Asparagine synthetase [glutamine-hydrolyzing] (ASNS), Salmo salar [B5X2U4]

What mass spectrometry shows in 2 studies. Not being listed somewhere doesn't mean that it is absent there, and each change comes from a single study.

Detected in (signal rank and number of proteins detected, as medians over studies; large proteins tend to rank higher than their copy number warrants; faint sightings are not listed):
  skin mucus | rank 210 of 860 (1 study)
  pituitary gland | rank 1300 of 9400 (1 study)
  telencephalon | rank 2700 of 9700 (1 study)
  cerebellum | rank 3300 of 9300 (1 study)
  optic tectum | rank 3300 of 9400 (1 study)
  medulla oblongata | rank 3500 of 9100 (1 study)